# TIF3K1 (Eukaryotic translation initiation factor 3 subunit K), Oryza sativa

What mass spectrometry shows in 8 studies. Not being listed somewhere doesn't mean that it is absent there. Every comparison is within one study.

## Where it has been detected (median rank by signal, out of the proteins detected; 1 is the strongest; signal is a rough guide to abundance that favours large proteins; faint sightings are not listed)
* seed [#810 of 6000 (1 study)]
* leaf [#920 of 6800 (6 studies, 420 to 3900)]
* cultured cells [#890 of 1900 (1 study)]
* leaf (Oryza sativa with Magnaporthe oryzae) [#1200 of 2300 (1 study)]
* shoot [#2400 of 4300 (1 study)]
* shoot (Oryza sativa with Rhizoctonia solani) [#2600 of 4300 (1 study)]